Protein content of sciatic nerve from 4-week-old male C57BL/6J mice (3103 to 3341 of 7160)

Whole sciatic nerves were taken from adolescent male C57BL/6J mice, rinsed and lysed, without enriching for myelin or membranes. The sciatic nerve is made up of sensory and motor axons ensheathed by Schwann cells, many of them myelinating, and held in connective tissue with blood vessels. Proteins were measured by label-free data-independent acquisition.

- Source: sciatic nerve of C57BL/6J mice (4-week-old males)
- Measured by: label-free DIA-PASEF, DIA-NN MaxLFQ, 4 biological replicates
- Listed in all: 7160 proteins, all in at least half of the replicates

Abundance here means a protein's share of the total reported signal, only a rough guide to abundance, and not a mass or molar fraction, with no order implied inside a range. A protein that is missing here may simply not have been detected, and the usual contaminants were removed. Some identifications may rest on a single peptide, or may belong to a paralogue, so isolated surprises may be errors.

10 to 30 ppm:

| symbol | description |
| --- | --- |
| Aarsd1 | Alanyl-tRNA editing protein Aarsd1 |
| Abcf3 | ATP-binding cassette sub-family F member 3 |
| Acot11 | Acyl-coenzyme A thioesterase 11 |
| Acox3 | Peroxisomal acyl-coenzyme A oxidase 3 |
| Acp6 | Lysophosphatidic acid phosphatase type 6 |
| Adss1 | Adenylosuccinate synthetase isozyme 1 |
| Afdn | Afadin |
| Aldh1a3 | Retinaldehyde dehydrogenase 3 |
| Aldh5a1 | Succinate-semialdehyde dehydrogenase, mitochondrial |
| Ankrd40 | Ankyrin repeat domain-containing protein 40 |
| Apcs | Serum amyloid P-component |
| Apoa2 | Apolipoprotein A-II |
| Appl2 | DCC-interacting protein 13-beta |
| Arfgef1/Arfgef2 | Brefeldin A-inhibited guanine nucleotide-exchange protein 1 |
| Arfip2 | Arfaptin-2 |
| Arhgef17 | Rho guanine nucleotide exchange factor 17 |
| Arl1 | ADP-ribosylation factor-like protein 1 |
| Arxes1/Arxes2 | Adipocyte-related X-chromosome expressed sequence 1 |
| Atad3 |  |
| Atp5pf | ATP synthase peripheral stalk subunit F6, mitochondrial |
| Atp6v1g2 | V-type proton ATPase subunit G 2 |
| Babam1 | BRISC and BRCA1-A complex member 1 |
| Babam2 | BRISC and BRCA1-A complex member 2 |
| Bmp2k | BMP-2-inducible protein kinase |
| Borcs6 | BLOC-1-related complex subunit 6 |
| Card19 | Caspase recruitment domain-containing protein 19 |
| Ccdc50 | Coiled-coil domain-containing protein 50 |
| Ccdc9 | Coiled-coil domain-containing protein 9 |
| Ccdc92 | Coiled-coil domain-containing protein 92 |
| Ccs | Copper chaperone for superoxide dismutase |
| Cd248 | Endosialin |
| Cdk5rap3 | CDK5 regulatory subunit-associated protein 3 |
| Cenpv | Centromere protein V |
| Chmp5 | Charged multivesicular body protein 5 |
| Ckmt2 | Creatine kinase S-type, mitochondrial |
| Cldn1 | Claudin-1 |
| Clptm1 | Putative lipid scramblase CLPTM1 |
| Cog6 | Conserved oligomeric Golgi complex subunit 6 |
| Commd1 | COMM domain-containing protein 1 |
| Commd2 | COMM domain-containing protein 2 |
| Commd3 | COMM domain-containing protein 3 |
| Cpd | Carboxypeptidase D |
| Crat | Carnitine O-acetyltransferase |
| Crlf3 | Cytokine receptor-like factor 3 |
| Cryzl2 | Quinone oxidoreductase-like protein 2 |
| Cttnbp2nl | CTTNBP2 N-terminal-like protein |
| Cuedc2 | CUE domain-containing protein 2 |
| Cxadr | Coxsackievirus and adenovirus receptor homolog |
| Cyp2e1 | Cytochrome P450 2E1 |
| Cyp2j6 | Cytochrome P450 2J6 |
| Ddx21 | Nucleolar RNA helicase 2 |
| Dennd4c | DENN domain-containing protein 4C |
| Diaph1 | Protein diaphanous homolog 1 |
| Diras2 | GTP-binding protein Di-Ras2 |
| Dis3l2 | DIS3-like exonuclease 2 |
| Dlgap4 | Disks large-associated protein 4 |
| Dock10 | Dedicator of cytokinesis protein 10 |
| Dynlt3 | Dynein light chain Tctex-type 3 |
| Elmod2 | ELMO domain-containing protein 2 |
| Elp1 | Elongator complex protein 1 |
| Elp2 | Elongator complex protein 2 |
| Emilin1 | EMILIN-1 |
| Enpp4 | Bis(5'-adenosyl)-triphosphatase enpp4 |
| Epha2/Ephb2/Ephb3/… | Ephrin type-A receptor 2 |
| Erap1 | Endoplasmic reticulum aminopeptidase 1 |
| Ethe1 | Persulfide dioxygenase ETHE1, mitochondrial |
| Evi5 | Ecotropic viral integration site 5 protein |
| Exoc3 | Exocyst complex component 3 |
| F3 | Tissue factor |
| Faah | Fatty-acid amide hydrolase 1 |
| Fam114a2 | Protein FAM114A2 |
| Fam120c | Constitutive coactivator of PPAR-gamma-like protein 2 |
| Fap | Prolyl endopeptidase FAP |
| Fbn2 | Fibrillin-2 |
| Fermt3 | Fermitin family homolog 3 |
| Fhit | Bis(5'-adenosyl)-triphosphatase |
| Fhod1 | FH1/FH2 domain-containing protein 1 |
| Fip1l1 | Pre-mRNA 3'-end-processing factor FIP1 |
| Fitm2 | Acyl-coenzyme A diphosphatase FITM2 |
| Flad1 | FAD synthase |
| Fmn2 | Formin-2 |
| Fmnl1 | Formin-like protein 1 |
| Folh1 | Glutamate carboxypeptidase 2 |
| Folr2 | Folate receptor beta |
| Fuca1 | Tissue alpha-L-fucosidase |
| Gabarapl1 | Gamma-aminobutyric acid receptor-associated protein-like 1 |
| Galk2 | N-acetylgalactosamine kinase |
| Gcat | 2-amino-3-ketobutyrate coenzyme A ligase, mitochondrial |
| Gfap/Krt7/Krt73/… | Glial fibrillary acidic protein |
| Ggps1 | Geranylgeranyl pyrophosphate synthase |
| Glrx | Glutaredoxin-1 |
| Gne | Bifunctional UDP-N-acetylglucosamine 2-epimerase/N-acetylmannosamine kinase |
| Gopc | Golgi-associated PDZ and coiled-coil motif-containing protein |
| Gpcpd1 | Glycerophosphocholine phosphodiesterase GPCPD1 |
| Gpm6a | Neuronal membrane glycoprotein M6-a |
| Gprasp1 | G-protein coupled receptor-associated sorting protein 1 |
| Gpt | Alanine aminotransferase 1 |
| Gripap1 | GRIP1-associated protein 1 |
| Grk2 | Beta-adrenergic receptor kinase 1 |
| Grpel1 | GrpE protein homolog 1, mitochondrial |
| Gys1 | Glycogen [starch] synthase, muscle |
| Hectd1 | E3 ubiquitin-protein ligase HECTD1 |
| Hikeshi | Protein Hikeshi |
| Hip1r | Huntingtin-interacting protein 1-related protein |
| Hk2 | Hexokinase-2 |
| Hlcs | Biotin--protein ligase |
| Hmox1 | Heme oxygenase 1 |
| Hpcal4/Vsnl1 | Hippocalcin-like protein 4 |
| Igf2r | Cation-independent mannose-6-phosphate receptor |
| Itfg1 | T-cell immunomodulatory protein |
| Ivns1abp | Influenza virus NS1A-binding protein homolog |
| Kcna2 | Potassium voltage-gated channel subfamily A member 2 |
| Lactb | Serine beta-lactamase-like protein LACTB, mitochondrial |
| Lemd2 | LEM domain-containing protein 2 |
| Lgals3 | Galectin-3 |
| Llgl1 | Lethal(2) giant larvae protein homolog 1 |
| Lrrc8a/Lrrc8c | Volume-regulated anion channel subunit LRRC8A |
| Lsp1 | Lymphocyte-specific protein 1 |
| Macrod1 | ADP-ribose glycohydrolase MACROD1 |
| Mark2 | Serine/threonine-protein kinase MARK2 |
| Mbl1 | Mannose-binding protein A |
| Mia2 | Melanoma inhibitory activity protein 2 |
| Mia3 | Transport and Golgi organization protein 1 homolog |
| MINDY3 |  |
| Mix23 | Protein MIX23 |
| Mmab | Corrinoid adenosyltransferase MMAB |
| Mmgt1 | ER membrane protein complex subunit 5 |
| Mms19 | MMS19 nucleotide excision repair protein homolog |
| Mocs2 |  |
| Mthfr | Methylenetetrahydrofolate reductase (NADPH) |
| Mtnd3 |  |
| Myoz1 | Myozenin-1 |
| Ncoa5 | Nuclear receptor coactivator 5 |
| Ndufaf3 | NADH dehydrogenase [ubiquinone] 1 alpha subcomplex assembly factor 3 |
| Nit1 | Deaminated glutathione amidase |
| Npc1 | NPC intracellular cholesterol transporter 1 |
| Npl | N-acetylneuraminate lyase |
| Nr2f2 | COUP transcription factor 2 |
| Nrp2 | Neuropilin-2 |
| Nudcd1 | NudC domain-containing protein 1 |
| Nudt12 | NAD-capped RNA hydrolase NUDT12 |
| Nup155 | Nuclear pore complex protein Nup155 |
| Odr4 | Protein odr-4 homolog |
| Olfml2b | Olfactomedin-like protein 2B |
| Osgep | tRNA N6-adenosine threonylcarbamoyltransferase |
| Pacs1 | Phosphofurin acidic cluster sorting protein 1 |
| Pcnt | Pericentrin |
| Pcp4 | Calmodulin regulator protein PCP4 |
| Pdgfra | Platelet-derived growth factor receptor alpha |
| Pdxp | Chronophin |
| Pfkfb1/Pfkfb2/Pfkfb4 | 6-phosphofructo-2-kinase/fructose-2,6-bisphosphatase 1 |
| Plbd2 | Putative phospholipase B-like 2 |
| Pltp | Phospholipid transfer protein |
| Plxna1/Plxna3/Plxna4 | Plexin-A1 |
| Plxnb1 | Plexin-B1 |
| Pml | Protein PML |
| Pofut1 | GDP-fucose protein O-fucosyltransferase 1 |
| Polr2h | DNA-directed RNA polymerases I, II, and III subunit RPABC3 |
| Ppcs | Phosphopantothenate--cysteine ligase |
| Ppfia2 | Liprin-alpha-2 |
| Ppfibp1 | Liprin-beta-1 |
| Ppm1g | Protein phosphatase 1G |
| Ppp1r12c | Protein phosphatase 1 regulatory subunit 12C |
| Ppp2r5c | Serine/threonine-protein phosphatase 2A 56 kDa regulatory subunit gamma isoform |
| Ppp4c | Serine/threonine-protein phosphatase 4 catalytic subunit |
| Pqbp1 | Polyglutamine-binding protein 1 |
| Prkcq | Protein kinase C theta type |
| Prpf31 | U4/U6 small nuclear ribonucleoprotein Prp31 |
| Prpf6 | Pre-mRNA-processing factor 6 |
| Ptbp2 | Polypyrimidine tract-binding protein 2 |
| Ptp4a1/Ptp4a2 | Protein tyrosine phosphatase type IVA 1 |
| Ptprf | Receptor-type tyrosine-protein phosphatase F |
| Pym1 | Partner of Y14 and mago |
| Qprt | Nicotinate-nucleotide pyrophosphorylase [carboxylating] |
| Rabep2 | Rab GTPase-binding effector protein 2 |
| Rabgap1 | Rab GTPase-activating protein 1 |
| Rac3 | Ras-related C3 botulinum toxin substrate 3 |
| Ranbp2 | E3 SUMO-protein ligase RanBP2 |
| Rbm12 | RNA-binding protein 12 |
| Rbm22 | Pre-mRNA-splicing factor RBM22 |
| Rell1 | RELT-like protein 1 |
| Rilpl1 | RILP-like protein 1 |
| Rpa2 | Replication protein A 32 kDa subunit |
| Saraf | Store-operated calcium entry-associated regulatory factor |
| Sarm1 | NAD(+) hydrolase SARM1 |
| Scyl1 | N-terminal kinase-like protein |
| Sec24a | Protein transport protein Sec24A |
| Sema4c | Semaphorin-4C |
| Sfrp5 | Secreted frizzled-related protein 5 |
| Shc4 | SHC-transforming protein 4 |
| Shisa4 | Protein shisa-4 |
| Shmt1/Shmt2 | Serine hydroxymethyltransferase, cytosolic |
| Slc25a25 | Mitochondrial adenyl nucleotide antiporter SLC25A25 |
| Slc25a35 | Solute carrier family 25 member 35 |
| Slc2a3 | Solute carrier family 2, facilitated glucose transporter member 3 |
| Slc6a6 | Sodium- and chloride-dependent taurine transporter |
| Slc9a1 | Sodium/hydrogen exchanger 1 |
| Smarcb1 | SWI/SNF-related matrix-associated actin-dependent regulator of chromatin subfamily B member 1 |
| Snrnp40 | U5 small nuclear ribonucleoprotein 40 kDa protein |
| Snrpb2 | U2 small nuclear ribonucleoprotein B'' |
| Snu13 | NHP2-like protein 1 |
| Snx15 | Sorting nexin-15 |
| Sort1 | Sortilin |
| Sos1/Sos2 | Son of sevenless homolog 1 |
| Spock2 | Testican-2 |
| Srrt | Serrate RNA effector molecule homolog |
| Strip1 | Striatin-interacting protein 1 |
| Sts | Steryl-sulfatase |
| Supt5h | Transcription elongation factor SPT5 |
| Syne2 | Nesprin-2 |
| Syt11 | Synaptotagmin-11 |
| Syvn1 | E3 ubiquitin-protein ligase synoviolin |
| Tbc1d23 | TBC1 domain family member 23 |
| Tcerg1 | Transcription elongation regulator 1 |
| Tdrkh | Tudor and KH domain-containing protein |
| Thnsl2 | Threonine synthase-like 2 |
| Tial1 | Nucleolysin TIAR |
| Tinagl1 | Tubulointerstitial nephritis antigen-like |
| Tkfc | Triokinase/FMN cyclase |
| Trappc1 | Trafficking protein particle complex subunit 1 |
| Trappc12 | Trafficking protein particle complex subunit 12 |
| Trim3 | Tripartite motif-containing protein 3 |
| Trio | Triple functional domain protein |
| Tspan6 | Tetraspanin-6 |
| Ubac2 | Ubiquitin-associated domain-containing protein 2 |
| Ubap2l | Ubiquitin-associated protein 2-like |
| Ube2e1 | Ubiquitin-conjugating enzyme E2 E1 |
| Ube4a | Ubiquitin conjugation factor E4 A |
| Ube4b | Ubiquitin conjugation factor E4 B |
| Uros | Uroporphyrinogen-III synthase |
| Vac14 | Protein VAC14 homolog |
| Vnn1 | Pantetheinase |
| Vwa8 | von Willebrand factor A domain-containing protein 8 |
| Vwf | von Willebrand factor |
| Wdfy2 | WD repeat and FYVE domain-containing protein 2 |
| Wdr13 | WD repeat-containing protein 13 |
| Wdr44 | WD repeat-containing protein 44 |
| Zc3h15 | Zinc finger CCCH domain-containing protein 15 |
| Zdhhc20 | Palmitoyltransferase ZDHHC20 |